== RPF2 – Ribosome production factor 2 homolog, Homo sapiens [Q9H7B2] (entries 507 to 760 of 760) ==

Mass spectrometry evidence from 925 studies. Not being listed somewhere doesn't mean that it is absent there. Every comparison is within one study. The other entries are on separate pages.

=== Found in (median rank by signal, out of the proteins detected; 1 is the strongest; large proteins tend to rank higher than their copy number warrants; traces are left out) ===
- KURAMOCHI cells; #3300 of 5100 (1 study)
- cultured breast cell line; #3900 of 6900 (1 study)
- liver; #3600 of 6000 (5 studies, 1700 to 4900)
- microglia; #4000 of 7200 (1 study)
- lung; #4700 of 9800 (2 studies, 3100 to 6200)
- myocardium; #3700 of 6000 (1 study)
- mammary xenograft tumor (Homo sapiens with Mus musculus); #4300 of 8100 (1 study)
- HFFF-TERT fibroblasts (Homo sapiens with Human betaherpesvirus 5); #4000 of 7000 (2 studies, 3400 to 4700)
- testis; #3700 of 5700 (1 study)
- pancreatic neuroendocrine neoplasm; #4100 of 7000 (1 study)
- double-positive cells; #3700 of 5800 (1 study)
- neurons; #3700 of 5800 (1 study)
- iPSC-derived dopaminergic neurons; #4800 of 8800 (1 study)
- iPSC-derived macrophages; #4900 of 9100 (1 study)
- VL-17A cells; #4000 of 6100 (1 study)
- intestinal organoid monolayers (Homo sapiens with microbial community); #4100 of 6300 (1 study)
- soleus muscle; #3900 of 5800 (1 study)
- SaOS-2 cells; #4400 of 7000 (1 study)
- TEX cells; #4400 of 6800 (1 study)
- kidney tubulointerstitium; #4600 of 6800 (1 study)
- placenta barrier model; #4700 of 7000 (1 study)
- head and neck squamous cell carcinoma tumor; #5500 of 9200 (1 study)
- iPSC-derived retinal pigment epithelium; #5300 of 7600 (1 study)
- medulloblastoma; #5500 of 8200 (1 study)
- medulloblastoma tumor; #5600 of 8300 (1 study)

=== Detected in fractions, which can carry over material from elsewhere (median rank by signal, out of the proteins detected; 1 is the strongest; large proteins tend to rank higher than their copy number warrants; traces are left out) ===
- HCT116 cells, nucleoli; #82 of 970 (1 study)
- HEK293 cells, Sarkosyl-soluble fraction; #220 of 3300 (1 study)
- foreskin fibroblasts, nucleus; #290 of 4500 (1 study)
- HEK293T cells, microsomes; #390 of 6400 (1 study)
- iPSC-derived cardiac fibroblast matrix, decellularized extracellular matrix; #380 of 5700 (1 study)
- H1299 cells, nuclear inclusions; #400 of 3300 (1 study)
- HCT116 cells, nucleus; #460 of 3700 (2 studies, 310 to 610)
- IMR-90 cells, insoluble fraction; #650 of 7300 (1 study)
- Huh7 cells, polysomes (Homo sapiens with Zika virus); #240 of 960 (1 study)
- Huh7 cells, polysomes (Homo sapiens with Dengue virus); #240 of 880 (1 study)
- coronary artery endothelial cells, nucleus; #280 of 1200 (1 study)
- C91/PL cells, virions (Homo sapiens with Human T-lymphotropic virus 1); #390 of 2100 (1 study)
- Huh7 cells, polysomes (Homo sapiens with Poliovirus); #290 of 990 (1 study)
- naive pluripotent stem cells, chromatin; #740 of 5600 (1 study)
- HEK293 cells, chromatin; #680 of 4500 (1 study)
- Huh7 cells, nucleus; #670 of 4200 (1 study)
- NCI-H358 cells in decellularized lung scaffold, extracellular matrix extract (Homo sapiens with Rattus norvegicus); #580 of 3000 (1 study)
- U2OS cells, chromatin; #700 of 4400 (2 studies, 200 to 1200)
- MDA-MB-231 cells, nucleus; #730 of 4600 (1 study)
- engineered vascular tissue, ECM-enriched extract (guanidine); #950 of 7800 (1 study)
- KBM-7 cells, chromatin; #630 of 3200 (1 study)
- HL-60 cells, nucleus; #500 of 1900 (1 study)
- U2OS cells, nucleus; #660 of 3100 (1 study)
- HEK293 cells, nucleoplasm; #720 of 3400 (1 study)
- RPE1 cells, chromatin; #860 of 4600 (1 study)
- PNT2 cells, membranes; #720 of 3000 (1 study)
- SU-DHL-5 cells, chromatin; #850 of 3400 (1 study)
- U2OS cells, microtubule-enriched residue; #850 of 2800 (1 study)
- HEK293F cells, nucleus; #1200 of 5100 (1 study)
- virions (Zaire ebolavirus with Homo sapiens); #940 of 3300 (1 study)
- NGP cells, plasma membrane; #1400 of 5500 (1 study)
- fibroblasts, nucleus (Homo sapiens with Murine respirovirus); #1700 of 6600 (1 study)
- fibroblasts, nucleus; #1900 of 6600 (1 study)

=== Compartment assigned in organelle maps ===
- nucleus; U2OS cells, NCI-H1568 cells, NCI-H1975 cells, NCI-H2009 cells, NCI-H727 cells, Flp-In 293 cells, liver, SGBS adipocytes, SGBS preadipocytes, THP-1 cells, iNeurons, CFBE41o- cells
- nucleus, including nucleolus; HCC827 cells, MCF7 cells, NCI-H322 cells, U251 cells

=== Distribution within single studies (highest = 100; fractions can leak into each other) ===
- HCC1937 cells 100, BT-549 cells 99, HCC1954 cells 90, LCC2 cells 72, down to HCC70 cells 48
- PLB-985 cells 100, HL-60 cells 97, Kasumi-1 cells 92, U-937 cells 77, down to PL-21 cells 34
- G-361 cells 100, A375 cells 91, SK-MEL-3 cells 63, RPMI-7951 cells 44, down to SH-4 cells 30
- KYSE-270 cells 100, SU.86.86 cells 82, TT cells 36, COR-L24 cells 18
- induced pluripotent stem cells 100, iPSC-derived endothelial cells 27, HUVEC 19
- pelvis 100, skull 45, vertebra 34
- HCT116 cells 100, HEK293T cells 77, U2OS cells 56, RPE1 cells 45
- PLC/PRF/5 cells 100, HLE cells 71, HepG2 cells 66, HLF cells 61, down to SNU-387 cells 14
- PANC-1 cells 100, SW1990 cells 98, MIA PaCa-2 cells 63, Panc 10.05 cells 51, down to HPAC cells 25
- LNCaP cells 100, RKO cells 83, HepG2 cells 66, HEK293 cells 57, down to Jurkat cells 12
- ES-2 cells 100, JHOC-5 cells 72, NIH:OVCAR-3 cells 68, IGROV1 cells 65, down to KURAMOCHI cells 41
- fractions of neural stem cells: nucleus 100, whole 31, cytosol 26
- K562 cells 100, NOMO-1 cells 41, MOLM-16 cells 27
- MCF10A cells 100, BT-549 cells 82, MDA-MB-231 cells 3
- fractions of HEK293T cells: microsomes 100, REEP5-positive ER membrane vesicles 41, whole 26

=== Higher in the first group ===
- EBV infection (2 days) vs uninfected [primary B cells isolated from human peripheral blood and cultured]: 1.8x (n=3)
- EBV infection (4 days) vs uninfected [primary B cells isolated from human peripheral blood and cultured]: 1.3x (n=3)
- adipogenic differentiation (14 days) vs undifferentiated [human bone marrow-derived mesenchymal stromal cells expanded in culture]: 2.2x (n=5)
- colon tumour vs non-tumour mucosa [extracellular vesicles isolated from the interstitium of human colon tissue]: 3.8x (n=10)
- primary colorectal cancer tumour vs normal colon tissue [formalin-fixed paraffin-embedded tissue from colorectal cancer patients]: 1.9x (n=16)
- primary colorectal carcinoma vs normal adjacent mucosa [colon tissue of patients with metastatic colorectal cancer]: 2.2x (n=4)
- colorectal cancer tumor vs adjacent normal tissue [colon tissue from colorectal cancer patients]: 2.4x (n=45)
- MG132 vs DMSO in cysteine-free medium [human HEK293T cells]: 1.8x (n=4)
- MLN4924 vs DMSO in cysteine-free medium [human HEK293T cells]: 1.6x (n=4)
- narciclasine (24 h) vs DMSO [human HMC3 microglial cells]: 1.7x (n=3)
- MERS-CoV infection (24 h) vs mock [human Huh7 hepatoma cells]: 1.3x (n=3)
- poliovirus (3 h) vs mock [polysomes isolated from human Huh7 cells]: 5.3x (n=3)
- poliovirus (4 h) vs mock [polysomes isolated from human Huh7 cells]: 8.1x (n=3)
- ATG12 knockout vs wild type [day-12 induced neurons derived from human H9 embryonic stem cells]: 1.4x (n=3)
- iPSC 201B7 vs parental dermal fibroblasts [human induced pluripotent stem cells 201B7 vs human dermal fibroblasts HDF1388 in culture]: 2.7x (n=3)
- activation for 18 h vs unstimulated [human Jurkat T cells]: 1.5x (n=3)
- chronic BRAF-inhibitor resistant vs parental, both DMSO-treated [human K029A melanoma cells]: 1.5x (n=3)
- differentiation day 3 (72 h) vs proliferating myoblasts (day -1) [immortalized human KM155C25 skeletal muscle satellite cells]: 1.3x (n=3)
- differentiation day 4 (96 h) vs proliferating myoblasts (day -1) [immortalized human KM155C25 skeletal muscle satellite cells]: 1.3x (n=3)
- hepatocellular carcinoma tumor vs adjacent non-tumor tissue [liver tissue from patients with hepatocellular carcinoma]: 3x (n=124)
- hepatocellular carcinoma tumor vs adjacent non-tumorous liver [immune cell-depleted cell pellets (tumor, hepatocyte and stromal cells) from liver tissue of patients with hepatocellular carcinoma]: 1.8x (n=29)
- lung tumor vs normal tumor-adjacent tissue [lung tissue of non-small cell lung cancer patients]: 1.5x (n=25)
- stimulation (anti-CD3/CD28, IL-12, IL-18, 18 h) vs IL-2 only [IL-2 expanded human MAIT cells isolated from blood and cultured]: 1.7x (n=4)
- wild-type COX4I1 cDNA vs empty vector [mitochondria isolated from COX4I1-knockout human MOLM-13 leukemia cells]: 1.5x (n=3)
- doxycycline-induced CDS2 knockout vs DMSO vehicle [human OMM2.5 uveal melanoma cells expressing Cas9 with a doxycycline-inducible CDS2 sgRNA]: 1.3x (n=3)
- 12 h after enzymatic dissociation vs undissociated monolayer [human induced pluripotent stem cell-derived retinal pigment epithelium monolayers]: 1.5x (n=3)
- 48 h after enzymatic dissociation vs undissociated monolayer [human induced pluripotent stem cell-derived retinal pigment epithelium monolayers]: 1.6x (n=3)
- 10 µM TBBPA vs DMSO (8 days) [in vitro differentiated human SGBS adipocytes]: 2.1x (n=4)
- 2 days after wounding vs 1 day after wounding [full-thickness skin biopsies from leg wounds of healthy older adults]: 2.1x (n=14)
- 7 days after wounding vs 1 day after wounding [full-thickness skin biopsies from leg wounds of healthy older adults]: 2x (n=14)
- H2O2 (60 min) vs untreated [chromatin fraction of human U2OS cells]: 2.1x (n=4)
- TBXT-inhibiting DARPin D4 vs control DARPin E3_5, both with non-targeting sgRNA [human UM-Chor1 chordoma cells expressing Cas9]: 1.6x (n=3)
- TBXT-inhibiting DARPin D4 vs control DARPin E3_5, both with IGFBP3 knockout [human UM-Chor1 chordoma cells expressing Cas9]: 1.5x (n=3)
- TA shRNA knockdown vs wild type (10 days) [human WaGa Merkel cell carcinoma cells]: 2.1x (n=3)

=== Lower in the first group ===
- 22Rv1 prostate cancer cells vs benign RWPE-1 cells, both in MEM [human 22Rv1 prostate cancer cells vs human RWPE-1 benign prostate epithelial cells]: 2.1x (n=3)
- A922500 (DGAT1 inhibitor, 72 h) vs untreated [human A375 melanoma cells]: 1.6x (n=3)
- osteogenic induction for 14 days vs growth medium (day 0), mock control cells [human ASC/TERT1 adipose-derived mesenchymal stem cells carrying an empty vector]: 1.7x (n=3)
- 24 h after induction vs uninduced, both DMSO vehicle [chromatin fraction of human BLaER1 cells]: 2.3x (n=3)
- prototypic OROV BeAn infection vs mock [brain organoids derived from human induced pluripotent stem cells]: 3x (n=3)
- day 43 vs day 0 of differentiation [human cerebral organoids derived from stem cells]: 2.4x (n=4)
- day 70 vs day 0 of differentiation [human cerebral organoids derived from stem cells]: 3.3x (n=4)
- day 120 vs day 0 of differentiation [human cerebral organoids derived from stem cells]: 2.7x (n=4)
- cortical organoids (IDMA medium) vs undifferentiated iPSCs [10-week cortical organoids differentiated from human induced pluripotent stem cells vs human induced pluripotent stem cells (UCLiOO017-A-1 line)]: 5.3x (n=3)
- cortical organoids (BrainPhys medium) vs undifferentiated iPSCs [10-week cortical organoids differentiated from human induced pluripotent stem cells vs human induced pluripotent stem cells (UCLiOO017-A-1 line)]: 8.8x (n=3)
- 14 days of differentiation (PBS) vs undifferentiated [human neural stem cells differentiated in culture for 14 days vs human neural stem cells in culture]: 3.6x (n=3)
- embryoid bodies vs iPSCs [embryoid bodies differentiated from human hi12 iPSCs vs human hi12 induced pluripotent stem cells]: 1.3x (n=3)
- embryoid body differentiation vs undifferentiated stem cells [embryoid bodies differentiated from human H9 embryonic stem cells vs human H9 embryonic stem cells]: 1.4x (n=3)
- embryoid body differentiation vs undifferentiated stem cells [embryoid bodies differentiated from human HS980 embryonic stem cells vs human HS980 embryonic stem cells]: 1.5x (n=3)
- gefitinib-resistant HCC827/GR vs parental HCC827 [human HCC827 lung adenocarcinoma cells]: 1.6x (n=3)
- CSC-enriched spheroids in serum-free 3D culture vs adherent parental cells in serum-containing medium [human HCT116 colorectal cancer cells]: 2.2x (n=3)
- COX6B1 knockout vs wild type [human HEK293 cells]: 1.5x (n=3)
- chronic heat stress 39 °C for 4 days vs 37 °C, Hsp90α knockout [human HEK293T cells]: 1.8x (n=3)
- chronic heat stress 39 °C for 4 days vs 37 °C, Hsp90β knockout [human HEK293T cells]: 1.9x (n=3)
- day 12 of hepatogenic differentiation vs day 0 undifferentiated [human induced pluripotent stem cells undergoing hepatogenic differentiation]: 3.6x (n=4)
- day 12 of HC3X differentiation vs day 0 undifferentiated [human induced pluripotent stem cells undergoing hepatogenic differentiation]: 5.8x (n=4)
- day 20 of HC3X differentiation vs day 0 undifferentiated [human induced pluripotent stem cells undergoing hepatogenic differentiation]: 6.7x (n=4)
- SARS-CoV infection (48 h) vs mock [human Huh7 hepatoma cells]: 1.5x (n=3)
- day 7 vs day 0 of differentiation [human imBMEP-A immortalized bone marrow erythroid progenitor cells]: 4.7x (n=8)
- induced hepatocytes vs iPSCs, both control [induced hepatocytes differentiated from human iPSCs in culture vs human induced pluripotent stem cells]: 2.7x (n=5)
- Ngn2-induced neurons (18 days) vs hiPSCs [human hiPSC-derived Ngn2-induced neurons vs human hiPSCs]: 4.2x (n=2)
- day 1 vs day 0 of neuronal differentiation [H9 human embryonic stem cells differentiating into induced neurons by NGN2 induction]: 1.6x (n=2)
- day 2 vs day 0 of neuronal differentiation [H9 human embryonic stem cells differentiating into induced neurons by NGN2 induction]: 2.3x (n=2)
- day 4 vs day 0 of neuronal differentiation [H9 human embryonic stem cells differentiating into induced neurons by NGN2 induction]: 2.4x (n=2)
- day 6 vs day 0 of neuronal differentiation [H9 human embryonic stem cells differentiating into induced neurons by NGN2 induction]: 2.7x (n=2); this study has 3 more such comparisons
- day 7 of neuronal induction vs undifferentiated iPSCs [human iPSC-derived cells carrying doxycycline-inducible NGN2, cultured feeder-free]: 1.5x (n=3)
- day 14 of neuronal induction vs undifferentiated iPSCs [human iPSC-derived cells carrying doxycycline-inducible NGN2, cultured feeder-free]: 1.6x (n=3)
- day 60 vs day 5 of maturation, wild type [human iPSC-derived cardiomyocytes]: 4x (n=3)
- day 60 vs day 5 of maturation, cTnC D65A mutant [human iPSC-derived cardiomyocytes]: 1.8x (n=3)
- iPSC-derived endothelial cells (day 21) vs undifferentiated iPSCs [human iPSC-derived endothelial cells vs human induced pluripotent stem cells]: 3x (n=3)
- day 17 of differentiation vs day 0 [human induced pluripotent stem cells differentiated into keratinocytes in culture]: 3.3x (n=5)
- day 7 of neuronal differentiation vs undifferentiated iPSCs [human KOLF2.1J iPSCs differentiated into neurons in culture]: 2.5x (n=5)
- day 10 of neuronal differentiation vs undifferentiated iPSCs [human KOLF2.1J iPSCs differentiated into neurons in culture]: 4x (n=5)
- day 14 of neuronal differentiation vs undifferentiated iPSCs [human KOLF2.1J iPSCs differentiated into neurons in culture]: 4x (n=5)
- day 21 of neuronal differentiation vs undifferentiated iPSCs [human KOLF2.1J iPSCs differentiated into neurons in culture]: 5.8x (n=5)
- day 28 of neuronal differentiation vs undifferentiated iPSCs [human KOLF2.1J iPSCs differentiated into neurons in culture]: 4.9x (n=5)
- apical-out suspension culture vs Matrigel culture, both in differentiation medium for 6 days [human jejunal enteroids derived from adult stem cells]: 2.2x (n=4)
- day 15 of differentiation vs day 0, wild type [human LUHMES cells differentiated towards neurons in culture]: 4.2x (n=3)
- doxycycline-induced expanded PABPN1 (Ala16) vs vehicle [soluble nuclear fraction of human MB135 myoblasts with inducible PABPN1 Ala16]: 1.6x (n=3)
- TGF-β1 (10 days) vs untreated [human MCF10A cells]: 1.6x (n=2)
- palbociclib (7 days) vs DMSO, in serum-containing medium [human MDA-MB-231 breast cancer cells]: 1.7x (n=2)
- MDA-MB-231 triple-negative breast cancer cells vs non-tumorigenic MCF-10A cells [human MDA-MB-231 breast cancer cells vs human MCF-10A breast epithelial cells]: 23x (n=9)
- radioresistant vs parental (radiosensitive) [human MDA-MB-231 triple-negative breast cancer cells]: 9.2x (n=3)
- IGF1 supplementation vs none, day 8 of differentiation [primary human myotubes differentiated in culture from skeletal muscle myoblasts in serum-free medium]: 1.6x (n=4)
- wheldone (1 µM, 24 h) vs DMSO [human OV231 ovarian cancer cells]: 1.6x (n=3)
- wheldone (1 µM, 24 h) vs DMSO [human OVCAR3 ovarian cancer cells]: 1.5x (n=3)
- 5 uM brequinar (24 h) vs DMSO [human PaTu-8902 pancreatic cancer cells]: 1.5x (n=3)
- 500 nM brequinar (7 days) vs DMSO [human PaTu-8902 pancreatic cancer cells]: 1.5x (n=3)
- 5 uM brequinar (7 days) vs DMSO [human PaTu-8902 pancreatic cancer cells]: 3.2x (n=3)
- 5 uM brequinar (24 h) vs DMSO [human PaTu-8988T pancreatic cancer cells]: 1.7x (n=3)
- PC3 prostate cancer cells vs benign RWPE-1 cells, both in MEM [human PC3 prostate cancer cells vs human RWPE-1 benign prostate epithelial cells]: 2.4x (n=3)
- STAU1 knockdown vs control [human RD embryonal rhabdomyosarcoma cells]: 1.7x (n=3)
- day 18 vs day 0 of neuronal induction, 2D culture [human ReNcell neural stem cells differentiated into neurons]: 1.3x (n=2)
- 6 h recovery vs no recovery after 1.75 mM formaldehyde, wild type [DNA-cross-linked proteins purified (PxP) from human RPE1 cells]: quantified only in WT 0 h (n=3)
- heterozygous USP7 knockout vs wild type, differentiated [human SH-SY5Y neuroblastoma cells]: 1.7x (n=3)
- retinoic acid in 10% FBS for 6 days vs undifferentiated [human SH-SY5Y neuroblastoma cells]: 2.8x (n=3)
- retinoic acid then retinoic acid plus TPA in 10% FBS for 6 days vs undifferentiated [human SH-SY5Y neuroblastoma cells]: 3.5x (n=3)
- retinoic acid in 3% FBS for 6 days vs undifferentiated [human SH-SY5Y neuroblastoma cells]: 6.1x (n=3)
- retinoic acid then retinoic acid plus TPA in 3% FBS for 6 days vs undifferentiated [human SH-SY5Y neuroblastoma cells]: 2.9x (n=3)
- 500 nM decitabine vs untreated [human SKOV3-IP1 ovarian cancer cells]: 1.5x (n=3)
- 8 days vs 0 min of differentiation [human pluripotent stem cells differentiating into cerebral organoids]: 1.3x (n=4)
- oxaliplatin vs untreated, both with OGT knockdown [human SW620 colorectal cancer cells]: quantified only in siOGT (n=3)
- 40 nM bis-HTE-dd-cGAMP for 18 h vs untreated [human THP-1 monocytic cells]: 1.7x (n=4)

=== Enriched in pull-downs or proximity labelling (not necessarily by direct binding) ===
- anti-SND1 pull-down vs IgG, uninfected cells [co-immunoprecipitations from human A549-ACE2 cells]: 4.1x (n=2)
- biotin labeling vs no biotin, both after bafilomycin A1 pretreatment [streptavidin pull-downs from human cells expressing miniTurbo-OPTN-GFP]: 4.3x (n=4)
- GFP-TAF2-IDR pull-down vs control pull-down [anti-GFP pull-downs from human cultured cells]: 5.7x (n=4)
- PHB2-BirA*-Flag pull-down vs BirA*-Flag alone [streptavidin pull-downs from human cultured cells expressing BirA*-Flag fusions]: 3.4x (n=3)
- CBX2 pull-down vs parental control [nuclear extract pull-downs from human diffuse midline glioma cells]: quantified only in CBX2 wild-type (n=3)
- EZH2 pull-down vs IgG control [anti-EZH2 pull-downs from human DIPG007 diffuse midline glioma cells vs anti-IgG control pull-downs from human DIPG007 diffuse midline glioma cells]: quantified only in EZH2 IP (n=3)
- guanidine-extracted ECM-enriched fraction vs tissue lysis buffer soluble fraction [engineered vascular tissues (fibrin-based 3D hydrogels) from primary human aortic smooth muscle cells, deglycosylated]: 23x (n=7)
- ADAR1 p110 wild-type bait vs GFP control bait, no interferon [tagged-bait pull-downs from human Flp-In T-REx 293 cells]: quantified only in p110 WT untreated (n=3)
- ADAR1 p150 wild-type bait vs GFP control bait, no interferon [tagged-bait pull-downs from human Flp-In T-REx 293 cells]: quantified only in p150 WT untreated (n=2)
- ADAR1 p110 wild-type bait vs GFP control bait, interferon treated [tagged-bait pull-downs from human Flp-In T-REx 293 cells]: quantified only in p110 WT IFN (n=3)
- ADAR1 p150 wild-type bait vs GFP control bait, interferon treated [tagged-bait pull-downs from human Flp-In T-REx 293 cells]: quantified only in p150 WT IFN (n=3)
- DDX5 IP vs IgG IP, mock-infected [anti-DDX5 immunoprecipitates from human HCT116 cells]: quantified only in Mock DDX5 (n=2)
- DDX5 IP vs IgG IP, SINV-infected [anti-DDX5 immunoprecipitates from human HCT116 cells]: quantified only in SINV DDX5 (n=3)
- UTP4-GFP pull-down vs control [anti-GFP pull-downs from human HCT116 cells]: 4.1x (n=3)
- RPS3A-GFP pull-down vs untagged control [anti-GFP pull-downs from human HCT116 cells]: 2.6x (n=3)
- TSR1-GFP pull-down vs untagged control [anti-GFP pull-downs from human HCT116 cells]: 2.4x (n=3)
- GTPBP4-GFP pull-down vs untagged control [GFP-trap pull-downs from human HCT116 cells]: 3.5x (n=3)
- RPN11-tag pull-down vs untagged wild-type control, both crosslinked [streptavidin pull-downs from human HCT116 cells]: quantified only in RPN11 bait (n=2)
- ZCCHC4-GFP pull-down vs GFP alone [anti-GFP pull-downs from human HEK293 cells expressing ZCCHC4-GFP vs anti-GFP pull-downs from human HEK293 cells expressing GFP]: 5.6x (n=6)
- wild-type FUBI-eS30-StHA pull-down vs HASt-GFP pull-down [StrepTactin pull-downs from human HEK293 Flp-In T-REx cells]: quantified only in FUBI-eS30 WT (n=3)
- G73,74A FUBI-eS30-StHA pull-down vs HASt-GFP pull-down [StrepTactin pull-downs from human HEK293 Flp-In T-REx cells]: quantified only in G73,74A mutant (n=3)
- G74V FUBI-eS30-StHA pull-down vs HASt-GFP pull-down [StrepTactin pull-downs from human HEK293 Flp-In T-REx cells]: quantified only in G74V mutant (n=3)
- full-length RNPS1-UltraID vs NLS-UltraID control [streptavidin pull-downs of biotinylated proteins from human HEK293 Flp-In T-REx cells expressing Myc-UltraID constructs]: quantified only in RNPS1 full-length (n=4)
- BioID2-RPA1 pull-down vs parental cells without bait, untreated [streptavidin pull-downs of biotinylated proteins from human HEK293 Flp-In T-REx cells]: quantified only in RPA1 untreated (n=3)
- AMP-Rlig1 pull-down vs bead control, unstressed cells [pull-downs with recombinant AMP-Rlig1 from lysates of human HEK293 Rlig1-knockout cells vs pull-downs with beads alone from lysates of human HEK293 Rlig1-knockout cells]: 12x (n=3)
- K57A-Rlig1 pull-down vs bead control, unstressed cells [pull-downs with recombinant K57A-Rlig1 from lysates of human HEK293 Rlig1-knockout cells vs pull-downs with beads alone from lysates of human HEK293 Rlig1-knockout cells]: 7.6x (n=3)
- K57A-Rlig1 pull-down vs bead control, menadione-treated cells [pull-downs with recombinant K57A-Rlig1 from lysates of human HEK293 Rlig1-knockout cells vs pull-downs with beads alone from lysates of human HEK293 Rlig1-knockout cells]: 2.6x (n=3)
- Flag-GNL3 pull-down vs Flag vector control pull-down [anti-Flag pull-downs from human HEK293 cells stably expressing Flag vector or Flag-GNL3]: quantified only in Flag-GNL3 (n=3)
- YAP1 antibody IP in parental cells vs YAP1 antibody IP in YAP1 knockout cells [endogenous immunopurifications from human HEK293A cells]: quantified only in YAP1 IP (n=3)
- organic solvent extraction followed by Ti4+-IMAC capture vs total cell lysate [human 293T cells]: 13x (n=3)
- organic solvent extraction of cross-linked nucleic acid-protein complexes vs total cell lysate [human 293T cells]: 3.5x (n=3)
- ZBTB11-GFP pull-down vs GFP alone [anti-GFP chromatin pull-downs from human HEK293T cells with doxycycline-induced GFP-tagged protein]: quantified only in ZBTB11-GFP (n=2)
- ZDHHC20(Y181G) vs wild-type ZDHHC20, both labelled with 18-Bz probe [probe-labelled, click-enriched proteins from human HEK293T cells overexpressing ZDHHC20]: 2.6x (n=4)
- CEP70 CC1-2 fragment pull-down vs RAF1 control pull-down [anti-FLAG pull-downs from human HEK293T cells transfected with N-terminal Strep-Flag-tagged constructs]: 54x (n=6)
- K1 anti-dsRNA antibody pull-down vs control, after RNase T1 treatment [anti-dsRNA antibody pull-downs from RNase T1-treated human HEK293T cell lysate]: 14x (n=4)
- His6-Max pull-down vs His6-GFP control pull-down [His6-tagged bait pull-downs on m-IMAC columns from human MCF-7 cell lysate]: 3.1x (n=3, technical repeats)
- NDP52 IP vs control IP, both irradiated [human Group 3 medulloblastoma cells]: 3.6x (n=3)
- STAT1-TurboID vs TurboID-GFP, both with IFN-α2 for 20 min [streptavidin pull-downs of biotinylated proteins from human MRC-5/hTERT lung fibroblasts expressing TurboID fusions]: 11x (n=3)
- STAT1-TurboID vs TurboID-GFP, both with IFN-α2 for 120 min [streptavidin pull-downs of biotinylated proteins from human MRC-5/hTERT lung fibroblasts expressing TurboID fusions]: 14x (n=3)
- poly(I:C) vs poly(C) [nucleic acid affinity pull-downs from lysates of human THP-1 cells]: 3.8x (n=4)
- CDK11 pull-down vs rabbit IgG, OTS964-treated cells [pull-downs from nuclear and chromatin lysates of human THP-1 cells]: quantified only in CDK11 OTS964 (n=3)
- NS4B BioID vs negative control [BioID proximity-labelled proteins from human T-REx HEK293 cells]: 7.3x (n=4)
- GFP-FAM111A wild type with doxycycline vs no doxycycline [GFP-Trap pull-downs from human U2OS cells with doxycycline-inducible GFP-FAM111 constructs]: 6.7x (n=3)
- YFP-PML pull-down vs wild-type control pull-down, both untreated [anti-GFP nanobody pull-downs from nuclear extracts of human U2OS cells]: 2.4x (n=4)
- anti-SUMO2/3 IP vs control IgG IP, in SENP3 knockout cells [immunoprecipitates from human U2OS cells]: 3.2x (n=3)

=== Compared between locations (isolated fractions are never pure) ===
- embryonal carcinoma cells vs foreskin fibroblasts [Homo sapiens]: 1.8x higher (n=3)
- nucleus vs cytosol, resting cells [Homo sapiens CD4+ T cells]: 11x higher (n=3)
- nucleus vs cytoplasm in mock-infected cells [Homo sapiens cultured cells]: 190x higher (n=4)
- FOXJ1-positive vs FOXJ1-negative epithelium [laser-microdissected epithelial cells from human fallopian tube lesions and high-grade serous carcinoma]: 2.3x lower (n=25)
- fibroblasts vs iPSCs [Homo sapiens]: 1.7x lower (n=3)
- foreskin fibroblasts vs H9 embryonic stem cells [Homo sapiens]: 1.3x lower (n=3)
- foreskin fibroblasts vs HS980 embryonic stem cells [Homo sapiens]: 1.6x lower (n=3)
- nuclear fraction vs cytoplasmic fraction [Homo sapiens HEK293F cells]: 19x higher (n=4)
- microsomes vs cell lysate [human HEK293T cells expressing cleavable epitope-tagged REEP5]: 3.3x higher (n=3)
- microsomes vs cell lysate [human HEK293T cells expressing cleavable epitope-tagged SEC61b]: 2.7x higher (n=3)
- HepG2 cells vs PH5CH hepatocytes [Homo sapiens]: 2.3x higher (n=3)
- HLE cells vs PH5CH hepatocytes [Homo sapiens]: 2.5x higher (n=3)
- HT-29 cells vs iPSCs [Homo sapiens]: 1.3x lower (n=3)
- HUVECs vs iPSCs [Homo sapiens]: 4.1x lower (n=3)
- KURAMOCHI vs NIHOVCAR3 cells [Homo sapiens]: 1.7x lower (n=6)
- CD44-negative GLAST-negative oligodendrocyte-like cells vs CD44-positive GLAST-positive astrocyte-like cells [sorted cells of the IDH1-mutant astrocytoma-derived line LGG275 after growth factor withdrawal]: 1.8x higher (n=3)
- liver sinusoidal endothelial cells vs hepatocytes [Homo sapiens]: 2.3x higher (n=3)
- nucleus vs whole cell input [human neural stem cells]: 2.9x higher (n=4)
- nucleus vs cytosol [human neural stem cells]: 3.8x higher (n=4)
- islets vs exocrine tissue, non-pregnant [Homo sapiens]: 2.7x lower (n=6)
- RKO cells vs iPSCs [Homo sapiens]: 1.5x lower (n=3)
- skull vs pelvis [Homo sapiens]: 2.2x lower (n=15)
- fibroblast-like synoviocytes vs mesenchymal stromal cells [Homo sapiens]: 1.7x lower (n=5)

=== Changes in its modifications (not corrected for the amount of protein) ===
- K199 acetylation (Q9H7B2): HDAC3 knockout with catalytically inactive HDAC3 vs wild type [human HAP1 cells]: 1.6x higher (n=3)
- K270 acetylation (Q9H7B2): KANSL2 knockout vs wild type [human JJN3 multiple myeloma cells]: 2x lower (n=4)
- K298 acetylation (Q9H7B2): HDAC3 knockout with catalytically inactive HDAC3 vs wild type [human HAP1 cells]: 1.5x higher (n=3)
- K56 acetylation (Q9H7B2): HDAC3 knockout with catalytically inactive HDAC3 vs wild type [human HAP1 cells]: 1.4x higher (n=3)
- K83 acetylation (Q9H7B2): HDAC3 knockout with catalytically inactive HDAC3 vs wild type [human HAP1 cells]: 1.5x higher (n=3)
- K97 acetylation (Q9H7B2): HDAC3 knockout with catalytically inactive HDAC3 vs wild type [human HAP1 cells]: 1.4x higher (n=3)
- Y263 tyrosine phosphorylation (Q9H7B2): CSK inhibitor (15 min) vs DMSO [human DOHH2 B-cell lymphoma cells]: 2.6x lower (n=3)
- Y263 tyrosine phosphorylation (Q9H7B2): CSK inhibitor (120 min) vs DMSO [human DOHH2 B-cell lymphoma cells]: 5.6x lower (n=3)